**PA14_46820 (DUF899 domain-containing protein), Pseudomonas aeruginosa**

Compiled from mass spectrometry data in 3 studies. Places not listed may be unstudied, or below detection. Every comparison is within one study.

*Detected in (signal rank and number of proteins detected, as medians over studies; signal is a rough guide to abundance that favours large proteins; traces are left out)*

cultured cells [no. 1900 of 2800 (1 study)]

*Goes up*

Pseudomonas aeruginosa UCBPP-PA14 cells in MOPS minimal medium | transition to carbon starvation (immediately after switch) vs 48 h nitrogen starvation | 4.4-fold (n=4)
Pseudomonas aeruginosa UCBPP-PA14 cells in MOPS minimal medium | 24 h carbon starvation (after nitrogen starvation) vs 48 h nitrogen starvation | 9.1-fold (n=4)
Pseudomonas aeruginosa PA14 liquid cultures | 10 h vs 1 h of growth | 1.6-fold (n=4)